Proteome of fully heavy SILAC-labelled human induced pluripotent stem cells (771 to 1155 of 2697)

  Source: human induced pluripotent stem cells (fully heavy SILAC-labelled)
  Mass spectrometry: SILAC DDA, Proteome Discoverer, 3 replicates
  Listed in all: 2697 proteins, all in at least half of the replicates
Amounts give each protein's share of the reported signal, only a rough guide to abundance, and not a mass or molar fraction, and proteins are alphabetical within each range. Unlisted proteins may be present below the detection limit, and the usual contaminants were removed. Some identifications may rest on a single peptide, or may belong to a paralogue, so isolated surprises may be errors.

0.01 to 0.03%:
gene_name	accession	description
ABCF1	Q8NE71	ATP-binding cassette sub-family F member 1
ACTR1A	P61163	Alpha-centractin
ADRM1	Q16186	Proteasomal ubiquitin receptor ADRM1
ADSL	P30566	Adenylosuccinate lyase
AFG3L2	Q9Y4W6	Mitochondrial inner membrane m-AAA protease component AFG3L2
AGFG1	P52594	Arf-GAP domain and FG repeat-containing protein 1
AHCYL1	O43865	S-adenosylhomocysteine hydrolase-like protein 1
AIMP1	Q12904	Aminoacyl tRNA synthase complex-interacting multifunctional protein 1
AK2	P54819	Adenylate kinase 2, mitochondrial
AKR1A1	P14550	Aldo-keto reductase family 1 member A1
ANXA11	P50995	Annexin A11
AP1B1	Q10567	AP-1 complex subunit beta-1
AP2A1	O95782	AP-2 complex subunit alpha-1
ARPC1A	Q92747	Actin-related protein 2/3 complex subunit 1A
ARPC3	O15145	Actin-related protein 2/3 complex subunit 3
ATP1B3	P54709	Sodium/potassium-transporting ATPase subunit beta-3
ATP2C1	P98194	Calcium-transporting ATPase type 2C member 1
ATP5F1C	P36542	ATP synthase F(1) complex subunit gamma, mitochondrial
ATP5ME	P56385	ATP synthase F(0) complex subunit e, mitochondrial
ATP6V1A	P38606	V-type proton ATPase catalytic subunit A
ATP6V1B2	P21281	V-type proton ATPase subunit B, brain isoform
BLMH	Q13867	Bleomycin hydrolase
BTF3L4	Q96K17	Transcription factor BTF3 homolog 4
C13orf46	A0A1B0GUA9	Uncharacterized protein C13orf46
CALU	O43852	Calumenin
CAPZA2	P47755	F-actin-capping protein subunit alpha-2
CARHSP1	Q9Y2V2	Calcium-regulated heat-stable protein 1
CARS1	P49589	Cysteine--tRNA ligase, cytoplasmic
CASP3	P42574	Caspase-3
CCDC47	Q96A33	PAT complex subunit CCDC47
CCNB1	P14635	G2/mitotic-specific cyclin-B1
CELF1	Q92879	CUGBP Elav-like family member 1
CEPT1	Q9Y6K0	Choline/ethanolaminephosphotransferase 1
COPE	O14579	Coatomer subunit epsilon
COPG1	Q9Y678	Coatomer subunit gamma-1
COPZ1	P61923	Coatomer subunit zeta-1
CPNE3	O75131	Copine-3
CSRP2	Q16527	Cysteine and glycine-rich protein 2
CSTB	P04080	Cystatin-B
CTNNB1	P35222	Catenin beta-1
DCTN2	Q13561	Dynactin subunit 2
DDX42	Q86XP3	ATP-dependent RNA helicase DDX42
DNAJC8	O75937	DnaJ homolog subfamily C member 8
DRG1	Q9Y295	Developmentally-regulated GTP-binding protein 1
DUT	P33316	Deoxyuridine 5'-triphosphate nucleotidohydrolase, mitochondrial
DYNC1I2	Q13409	Cytoplasmic dynein 1 intermediate chain 2
ECH1	Q13011	Delta(3,5)-Delta(2,4)-dienoyl-CoA isomerase, mitochondrial
ECHDC1	Q9NTX5	Ethylmalonyl-CoA decarboxylase
EEA1	Q15075	Early endosome antigen 1
EEF1D	P29692	Elongation factor 1-delta
EEF1G	P26641	Elongation factor 1-gamma
EHBP1	Q8NDI1	EH domain-binding protein 1
EIF1	P41567	Eukaryotic translation initiation factor 1
EIF2S1	P05198	Eukaryotic translation initiation factor 2 subunit 1
EIF3F	O00303	Eukaryotic translation initiation factor 3 subunit F
ETFA	P13804	Electron transfer flavoprotein subunit alpha, mitochondrial
EXOSC10	Q01780	Exosome complex component 10
FADS2	O95864	Acyl-CoA 6-desaturase
FAR1	Q8WVX9	Fatty acyl-CoA reductase 1
FDPS	P14324	Farnesyl pyrophosphate synthase
FERMT2	Q96AC1	Fermitin family homolog 2
FKBP1A	P62942	Peptidyl-prolyl cis-trans isomerase FKBP1A
FUBP3	Q96I24	Far upstream element-binding protein 3
G6PD	P11413	Glucose-6-phosphate 1-dehydrogenase
GALNT7	Q86SF2	N-acetylgalactosaminyltransferase 7
GATD3B	A0A0B4J2D5	Putative glutamine amidotransferase-like class 1 domain-containing protein 3B, mitochondrial
GCSH	P23434	Glycine cleavage system H protein, mitochondrial
GLS	O94925	Glutaminase kidney isoform, mitochondrial
GNL3	Q9BVP2	Guanine nucleotide-binding protein-like 3
GNPDA1	P46926	Glucosamine-6-phosphate deaminase 1
GOT1	P17174	Aspartate aminotransferase, cytoplasmic
GPX8	Q8TED1	Probable glutathione peroxidase 8
GRHPR	Q9UBQ7	Glyoxylate reductase/hydroxypyruvate reductase
H1-1	Q02539	Histone H1.1
H1-4	P10412	Histone H1.4
H2BC20P	Q6DN03	Putative histone H2B type 2-C
HCFC1	P51610	Host cell factor 1
HDGFL2	Q7Z4V5	Hepatoma-derived growth factor-related protein 2
HELLS	Q9NRZ9	Lymphoid-specific helicase
HK2	P52789	Hexokinase-2
HPRT1	P00492	Hypoxanthine-guanine phosphoribosyltransferase
HUWE1	Q7Z6Z7	E3 ubiquitin-protein ligase HUWE1
IARS2	Q9NSE4	Isoleucine--tRNA ligase, mitochondrial
IGF2R	P11717	Cation-independent mannose-6-phosphate receptor
IPO7	O95373	Importin-7
ISYNA1	Q9NPH2	Inositol-3-phosphate synthase 1
JUP	P14923	Junction plakoglobin
KNOP1	Q1ED39	Lysine-rich nucleolar protein 1
KPNA3	O00505	Importin subunit alpha-4
LONP1	P36776	Lon protease homolog, mitochondrial
LRRC47	Q8N1G4	Leucine-rich repeat-containing protein 47
LSM2	Q9Y333	U6 snRNA-associated Sm-like protein LSm2
LUC7L	Q9NQ29	Putative RNA-binding protein Luc7-like 1
LUC7L3	O95232	Luc7-like protein 3
LYAR	Q9NX58	Cell growth-regulating nucleolar protein
MAGED2	Q9UNF1	Melanoma-associated antigen D2
MARS1	P56192	Methionine--tRNA ligase, cytoplasmic
MDN1	Q9NU22	Midasin
MIF	P14174	Macrophage migration inhibitory factor
MLEC	Q14165	Malectin
MRTO4	Q9UKD2	mRNA turnover protein 4 homolog
MT1H	P80294	Metallothionein-1H
MTHFD1L	Q6UB35	Monofunctional C1-tetrahydrofolate synthase, mitochondrial
MVD	P53602	Diphosphomevalonate decarboxylase
MYL12B	O14950	Myosin regulatory light chain 12B
NACC1	Q96RE7	Nucleus accumbens-associated protein 1
NAPA	P54920	Alpha-soluble NSF attachment protein
NDUFS1	P28331	NADH-ubiquinone oxidoreductase 75 kDa subunit, mitochondrial
NIPSNAP1	Q9BPW8	Protein NipSnap homolog 1
NME1	P15531	Nucleoside diphosphate kinase A
NSFL1C	Q9UNZ2	NSFL1 cofactor p47
NUDT5	Q9UKK9	ADP-sugar pyrophosphatase
NUFIP2	Q7Z417	FMR1-interacting protein NUFIP2
NUMA1	Q14980	Nuclear mitotic apparatus protein 1
NUP153	P49790	Nuclear pore complex protein Nup153
NUP155	O75694	Nuclear pore complex protein Nup155
NUP98	P52948	Nuclear pore complex protein Nup98-Nup96
OGA	O60502	Protein O-GlcNAcase
PCBP3	P57721	Poly(rC)-binding protein 3
PDHX	O00330	Pyruvate dehydrogenase protein X component, mitochondrial
PFDN1	O60925	Prefoldin subunit 1
PFDN6	O15212	Prefoldin subunit 6
PFKP	Q01813	ATP-dependent 6-phosphofructokinase, platelet type
PGM1	P36871	Phosphoglucomutase-1
PGRMC1	O00264	Membrane-associated progesterone receptor component 1
PLAA	Q9Y263	Phospholipase A-2-activating protein
PNPT1	Q8TCS8	Polyribonucleotide nucleotidyltransferase 1, mitochondrial
POLR2A	P24928	DNA-directed RNA polymerase II subunit RPB1
POLR2B	P30876	DNA-directed RNA polymerase II subunit RPB2
PPAT	Q06203	Amidophosphoribosyltransferase
PPM1G	O15355	Protein phosphatase 1G
PPP5C	P53041	Serine/threonine-protein phosphatase 5
PRPF40A	O75400	Pre-mRNA-processing factor 40 homolog A
PRPF6	O94906	Pre-mRNA-processing factor 6
PRPS1	P60891	Ribose-phosphate pyrophosphokinase 1
PSMB3	P49720	Proteasome subunit beta type-3
PSMD4	P55036	26S proteasome non-ATPase regulatory subunit 4
PSMD6	Q15008	26S proteasome non-ATPase regulatory subunit 6
PSMF1	Q92530	Proteasome inhibitor PI31 subunit
PSPC1	Q8WXF1	Paraspeckle component 1
PTRH2	Q9Y3E5	Peptidyl-tRNA hydrolase 2, mitochondrial
PUS7	Q96PZ0	Pseudouridylate synthase 7 homolog
PYGL	P06737	Glycogen phosphorylase, liver form
QARS1	P47897	Glutamine--tRNA ligase
RAB18	Q9NP72	Ras-related protein Rab-18
RAB2A	P61019	Ras-related protein Rab-2A
RAB5A	P20339	Ras-related protein Rab-5A
RAI14	Q9P0K7	Ankycorbin
RBM17	Q96I25	Splicing factor 45
RBM4	Q9BWF3	RNA-binding protein 4
RCC1	P18754	Regulator of chromosome condensation
RDH11	Q8TC12	Retinol dehydrogenase 11
RECQL	P46063	ATP-dependent DNA helicase Q1
RIF1	Q5UIP0	Telomere-associated protein RIF1
RRP1B	Q14684	Ribosomal RNA processing protein 1 homolog B
RRS1	Q15050	Ribosome biogenesis regulatory protein homolog
SALL4	Q9UJQ4	Sal-like protein 4
SARNP	P82979	SAP domain-containing ribonucleoprotein
SDHA	P31040	Succinate dehydrogenase [ubiquinone] flavoprotein subunit, mitochondrial
SEC23B	Q15437	Protein transport protein Sec23B
SERPINB9	P50453	Serpin B9
SF3A2	Q15428	Splicing factor 3A subunit 2
SF3B6	Q9Y3B4	Splicing factor 3B subunit 6
SFXN1	Q9H9B4	Sideroflexin-1
SH3BGRL3	Q9H299	SH3 domain-binding glutamic acid-rich-like protein 3
SMARCA4	P51532	SWI/SNF-related matrix-associated actin-dependent regulator of chromatin subfamily A member 4
SMARCC1	Q92922	SWI/SNF complex subunit SMARCC1
SMC2	O95347	Structural maintenance of chromosomes protein 2
SMC4	Q9NTJ3	Structural maintenance of chromosomes protein 4
SNW1	Q13573	SNW domain-containing protein 1
SRI	P30626	Sorcin
SRM	P19623	Spermidine synthase
SRP19	P09132	Signal recognition particle 19 kDa protein
SRP68	Q9UHB9	Signal recognition particle subunit SRP68
SRSF2	Q01130	Serine/arginine-rich splicing factor 2
SRSF3	P84103	Serine/arginine-rich splicing factor 3
SSR4	P51571	Translocon-associated protein subunit delta
STAU1	O95793	Double-stranded RNA-binding protein Staufen homolog 1
STK26	Q9P289	Serine/threonine-protein kinase 26
SUMO4	Q6EEV6	Small ubiquitin-related modifier 4
TAF15	Q92804	TATA-binding protein-associated factor 2N
TFRC	P02786	Transferrin receptor protein 1
TIMM44	O43615	Mitochondrial import inner membrane translocase subunit TIM44
TNPO1	Q92973	Transportin-1
TRIR	Q9BQ61	Telomerase RNA component interacting RNase
TRMT10C	Q7L0Y3	tRNA methyltransferase 10 homolog C
TSFM	P43897	Elongation factor Ts, mitochondrial
TSNAX	Q99598	Translin-associated protein X
TTLL12	Q14166	Tubulin--tyrosine ligase-like protein 12
TUBB2B	Q9BVA1	Tubulin beta-2B chain
TXLNG	Q9NUQ3	Gamma-taxilin
UBA3	Q8TBC4	NEDD8-activating enzyme E1 catalytic subunit
UBAP2L	Q14157	Ubiquitin-associated protein 2-like
UBE2M	P61081	NEDD8-conjugating enzyme Ubc12
UBE2O	Q9C0C9	(E3-independent) E2 ubiquitin-conjugating enzyme
UQCRB	P14927	Cytochrome b-c1 complex subunit 7
VAPB	O95292	Vesicle-associated membrane protein-associated protein B/C
VPS29	Q9UBQ0	Vacuolar protein sorting-associated protein 29
WDR12	Q9GZL7	Ribosome biogenesis protein WDR12
WDR43	Q15061	WD repeat-containing protein 43

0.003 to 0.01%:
gene	accession	protein_name
ABCF2	Q9UG63	ATP-binding cassette sub-family F member 2
ACAT1	P24752	Acetyl-CoA acetyltransferase, mitochondrial
ACOT13	Q9NPJ3	Acyl-coenzyme A thioesterase 13
ACSL4	O60488	Long-chain-fatty-acid--CoA ligase 4
ALDH1B1	P30837	Aldehyde dehydrogenase X, mitochondrial
ANP32B	Q92688	Acidic leucine-rich nuclear phosphoprotein 32 family member B
ANP32E	Q9BTT0	Acidic leucine-rich nuclear phosphoprotein 32 family member E
AP2M1	Q96CW1	AP-2 complex subunit mu
API5	Q9BZZ5	Apoptosis inhibitor 5
APP	P05067	Amyloid-beta precursor protein
ARFIP1	P53367	Arfaptin-1
ARPC5L	Q9BPX5	Actin-related protein 2/3 complex subunit 5-like protein
ASAH1	Q13510	Acid ceramidase
BACC1	Q8IXM2	BPTF-associated chromatin complex component 1
BAG2	O95816	BAG family molecular chaperone regulator 2
BRIX1	Q8TDN6	Ribosome biogenesis protein BRX1 homolog
CARM1	Q86X55	Histone-arginine methyltransferase CARM1
CCAR1	Q8IX12	Cell division cycle and apoptosis regulator protein 1
CDV3	Q9UKY7	Protein CDV3 homolog
CEBPZ	Q03701	CCAAT/enhancer-binding protein zeta
CFL2	Q9Y281	Cofilin-2
CHERP	Q8IWX8	Calcium homeostasis endoplasmic reticulum protein
CKMT1A	P12532	Creatine kinase U-type, mitochondrial
CLINT1	Q14677	Clathrin interactor 1
CLPX	O76031	ATP-dependent clpX-like chaperone, mitochondrial
CMAS	Q8NFW8	N-acylneuraminate cytidylyltransferase
CNOT1	A5YKK6	CCR4-NOT transcription complex subunit 1
COPS4	Q9BT78	COP9 signalosome complex subunit 4
CORO1C	Q9ULV4	Coronin-1C
CSNK2B	P67870	Casein kinase II subunit beta
CTBP2	P56545	C-terminal-binding protein 2
CYB5R3	P00387	NADH-cytochrome b5 reductase 3
DAZAP1	Q96EP5	DAZ-associated protein 1
DDX27	Q96GQ7	Probable ATP-dependent RNA helicase DDX27
DDX39A	O00148	ATP-dependent RNA helicase DDX39A
DLAT	P10515	Dihydrolipoyllysine-residue acetyltransferase component of pyruvate dehydrogenase complex, mitochondrial
DLST	P36957	Dihydrolipoyllysine-residue succinyltransferase component of 2-oxoglutarate dehydrogenase complex, mitochondrial
DNAJB12	Q9NXW2	DnaJ homolog subfamily B member 12
DNAJC10	Q8IXB1	DnaJ homolog subfamily C member 10
DNAJC7	Q99615	DnaJ homolog subfamily C member 7
DNM2	P50570	Dynamin-2
DNTTIP2	Q5QJE6	Deoxynucleotidyltransferase terminal-interacting protein 2
DPP3	Q9NY33	Dipeptidyl peptidase 3
DYNLL2	Q96FJ2	Dynein light chain 2, cytoplasmic
EBNA1BP2	Q99848	Probable rRNA-processing protein EBP2
EIF2AK2	P19525	Interferon-induced, double-stranded RNA-activated protein kinase
EIF3J	O75822	Eukaryotic translation initiation factor 3 subunit J
EIF3M	Q7L2H7	Eukaryotic translation initiation factor 3 subunit M
EIF4A2	Q14240	Eukaryotic initiation factor 4A-II
EIF6	P56537	Eukaryotic translation initiation factor 6
EPCAM	P16422	Epithelial cell adhesion molecule
EXOSC8	Q96B26	Exosome complex component RRP43
FAM3C	Q92520	Protein FAM3C
FARSA	Q9Y285	Phenylalanine--tRNA ligase alpha subunit
FKBP5	Q13451	Peptidyl-prolyl cis-trans isomerase FKBP5
FTSJ3	Q8IY81	pre-rRNA 2'-O-ribose RNA methyltransferase FTSJ3
GEMIN5	Q8TEQ6	Gem-associated protein 5
GJA1	P17302	Gap junction alpha-1 protein
GLDC	P23378	Glycine dehydrogenase (decarboxylating), mitochondrial
GLO1	Q04760	Lactoylglutathione lyase
GRB2	P62993	Growth factor receptor-bound protein 2
GSTO1	P78417	Glutathione S-transferase omega-1
GTF3C2	Q8WUA4	General transcription factor 3C polypeptide 2
GTPBP4	Q9BZE4	GTP-binding protein 4
H1-0	P07305	Histone H1.0
HACD3	Q9P035	Very-long-chain (3R)-3-hydroxyacyl-CoA dehydratase 3
HARS2	P49590	Histidine--tRNA ligase, mitochondrial
IDE	P14735	Insulin-degrading enzyme
IDH2	P48735	Isocitrate dehydrogenase [NADP], mitochondrial
IK	Q13123	Protein Red
IRF2BPL	Q9H1B7	Probable E3 ubiquitin-protein ligase IRF2BPL
IST1	P53990	IST1 homolog
JPT1	Q9UK76	Jupiter microtubule associated homolog 1
L1RE1	Q9UN81	LINE-1 retrotransposable element ORF1 protein
LETM1	O95202	Mitochondrial proton/calcium exchanger protein
LRRFIP1	Q32MZ4	Leucine-rich repeat flightless-interacting protein 1
LYPLA1	O75608	Acyl-protein thioesterase 1
MARCKS	P29966	Myristoylated alanine-rich C-kinase substrate
MCTS1	Q9ULC4	Malignant T-cell-amplified sequence 1
ME2	P23368	NAD-dependent malic enzyme, mitochondrial
METAP1	P53582	Methionine aminopeptidase 1
MT1F	P04733	Metallothionein-1F
MTAP	Q13126	S-methyl-5'-thioadenosine phosphorylase
MTDH	Q86UE4	Protein LYRIC
MYO18A	Q92614	Unconventional myosin-XVIIIa
NAE1	Q13564	NEDD8-activating enzyme E1 regulatory subunit
NANS	Q9NR45	N-acetylneuraminate-9-phosphate synthase
NAP1L4	Q99733	Nucleosome assembly protein 1-like 4
NAT10	Q9H0A0	RNA cytidine acetyltransferase
NDUFA12	Q9UI09	NADH dehydrogenase [ubiquinone] 1 alpha subcomplex subunit 12
NDUFA4	O00483	Cytochrome c oxidase subunit NDUFA4
NDUFAF2	Q8N183	NADH dehydrogenase [ubiquinone] 1 alpha subcomplex assembly factor 2
NIFK	Q9BYG3	MKI67 FHA domain-interacting nucleolar phosphoprotein
NOC3L	Q8WTT2	Nucleolar complex protein 3 homolog
NOL7	Q9UMY1	U3 small nucleolar RNA-associated protein NOL7
NPC2	P61916	NPC intracellular cholesterol transporter 2
NRAS	P01111	GTPase NRas
NRDC	O43847	Nardilysin
NUCB1	Q02818	Nucleobindin-1
NUCKS1	Q9H1E3	Nuclear ubiquitous casein and cyclin-dependent kinase substrate 1
NUP214	P35658	Nuclear pore complex protein Nup214
NUP35	Q8NFH5	Nucleoporin NUP35
OTUB1	Q96FW1	Ubiquitin thioesterase OTUB1
OXCT1	P55809	Succinyl-CoA:3-ketoacid coenzyme A transferase 1, mitochondrial
PACSIN2	Q9UNF0	Protein kinase C and casein kinase substrate in neurons protein 2
PAFAH1B2	P68402	Platelet-activating factor acetylhydrolase IB subunit alpha2
PAK1	Q13153	Serine/threonine-protein kinase PAK 1
PDXDC1	Q6P996	Pyridoxal-dependent decarboxylase domain-containing protein 1
PEA15	Q15121	Astrocytic phosphoprotein PEA-15
PES1	O00541	Pescadillo homolog
PHF5A	Q7RTV0	PHD finger-like domain-containing protein 5A
PHPT1	Q9NRX4	14 kDa phosphohistidine phosphatase
PMPCA	Q10713	Mitochondrial-processing peptidase subunit alpha
PNN	Q9H307	Pinin
PREP	P48147	Prolyl endopeptidase
PRPF31	Q8WWY3	U4/U6 small nuclear ribonucleoprotein Prp31
PSMB5	P28074	Proteasome subunit beta type-5
PSMD10	O75832	26S proteasome non-ATPase regulatory subunit 10
PSMD8	P48556	26S proteasome non-ATPase regulatory subunit 8
PSME1	Q06323	Proteasome activator complex subunit 1
PSME2	Q9UL46	Proteasome activator complex subunit 2
PTMS	P20962	Parathymosin
PYCR1	P32322	Pyrroline-5-carboxylate reductase 1, mitochondrial
QKI	Q96PU8	KH domain-containing RNA-binding protein QKI
RAB10	P61026	Ras-related protein Rab-10
RAB14	P61106	Ras-related protein Rab-14
RAE1	P78406	mRNA export factor RAE1
RAP1B	P61224	Ras-related protein Rap-1b
RBM39	Q14498	RNA-binding protein 39
RBMS1	P29558	RNA-binding motif, single-stranded-interacting protein 1
RFC4	P35249	Replication factor C subunit 4
RIDA	P52758	2-iminobutanoate/2-iminopropanoate deaminase
RNMT	O43148	mRNA cap guanine-N(7) methyltransferase
RRP12	Q5JTH9	RRP12-like protein
SACM1L	Q9NTJ5	Phosphatidylinositol-3-phosphatase SAC1
SAE1	Q9UBE0	SUMO-activating enzyme subunit 1
SAFB	Q15424	Scaffold attachment factor B1
SARS1	P49591	Serine--tRNA ligase, cytoplasmic
SART1	O43290	U4/U6.U5 tri-snRNP-associated protein 1
SART3	Q15020	Spliceosome associated factor 3, U4/U6 recycling protein
SEC23IP	Q9Y6Y8	SEC23-interacting protein
SEH1L	Q96EE3	Nucleoporin SEH1
SEPTIN10	Q9P0V9	Septin-10
SF3B5	Q9BWJ5	Splicing factor 3B subunit 5
SH3GL1	Q99961	Endophilin-A2
SLC1A5	Q15758	Neutral amino acid transporter B(0)
SLC25A13	Q9UJS0	Electrogenic aspartate/glutamate antiporter SLC25A13, mitochondrial
SMNDC1	O75940	Survival of motor neuron-related-splicing factor 30
SMS	P52788	Spermine synthase
SMU1	Q2TAY7	WD40 repeat-containing protein SMU1
SRP54	P61011	Signal recognition particle subunit SRP54
SRRT	Q9BXP5	Serrate RNA effector molecule homolog
SSBP1	Q04837	Single-stranded DNA-binding protein, mitochondrial
STAM	Q92783	Signal transducing adapter molecule 1
STAT3	P40763	Signal transducer and activator of transcription 3
STAU2	Q9NUL3	Double-stranded RNA-binding protein Staufen homolog 2
SUPT5H	O00267	Transcription elongation factor SPT5
TBCA	O75347	Tubulin-specific chaperone A
TBL1XR1	Q9BZK7	F-box-like/WD repeat-containing protein TBL1XR1
TFAM	Q00059	Transcription factor A, mitochondrial
TFG	Q92734	Protein TFG
THOP1	P52888	Thimet oligopeptidase
TMOD3	Q9NYL9	Tropomodulin-3
TMT1A	Q9H8H3	Thiol S-methyltransferase TMT1A
TMX2	Q9Y320	Thioredoxin-related transmembrane protein 2
TNIK	Q9UKE5	TRAF2 and NCK-interacting protein kinase
TNKS1BP1	Q9C0C2	182 kDa tankyrase-1-binding protein
TRIM71	Q2Q1W2	E3 ubiquitin-protein ligase TRIM71
UBA6	A0AVT1	Ubiquitin-like modifier-activating enzyme 6
UBE2C	O00762	Ubiquitin-conjugating enzyme E2 C
UCHL3	P15374	Ubiquitin carboxyl-terminal hydrolase isozyme L3
UFM1	P61960	Ubiquitin-fold modifier 1
UGGT1	Q9NYU2	UDP-glucose:glycoprotein glucosyltransferase 1
UMPS	P11172	Uridine 5'-monophosphate synthase
UQCRC1	P31930	Cytochrome b-c1 complex subunit 1, mitochondrial
UTRN	P46939	Utrophin
VARS1	P26640	Valine--tRNA ligase
WDR5	P61964	WD repeat-containing protein 5
XPO1	O14980	Exportin-1
YKT6	O15498	Synaptobrevin homolog YKT6
YLPM1	P49750	YLP motif-containing protein 1
ZC3HAV1	Q7Z2W4	Zinc finger CCCH-type antiviral protein 1
ZFR	Q96KR1	Zinc finger RNA-binding protein
ZMYM2	Q9UBW7	Zinc finger MYM-type protein 2
ZNF326	Q5BKZ1	DBIRD complex subunit ZNF326